== Arabidopsis thaliana TOPP6, Serine/threonine-protein phosphatase PP1 isozyme 6 [P48486] ==

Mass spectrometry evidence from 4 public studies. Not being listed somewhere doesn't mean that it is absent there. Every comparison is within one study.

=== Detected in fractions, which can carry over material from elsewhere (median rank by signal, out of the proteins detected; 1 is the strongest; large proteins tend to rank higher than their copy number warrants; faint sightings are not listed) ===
- cell suspension culture, soluble fraction: #1700 of 6000 (1 study)

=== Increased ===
- Arabidopsis thaliana suspension cell cultures | phosphate vs phosphate-starved | 2x (n=4)
- Arabidopsis thaliana suspension cell cultures | phosphite vs phosphate-starved | 1.8x (n=4)

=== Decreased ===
- Arabidopsis thaliana cell suspension cultures | light-grown vs dark-grown | 1.6x (n=4)
- Arabidopsis thaliana Col-0 plants | carbon starvation vs control with carbon | 4.2x (n=4)
- Arabidopsis thaliana Col-0 plants | nitrogen starvation vs control with nitrogen | 5.1x (n=4)
- Arabidopsis thaliana plants | carbon starvation vs control with carbon, in atg5 knockout | 3x (n=4)
- Arabidopsis thaliana plants | carbon starvation vs control with carbon, in atg7 knockout | 3.7x (n=4)
- Arabidopsis thaliana plants | nitrogen starvation vs control with nitrogen, in atg7 knockout | 20x (n=4)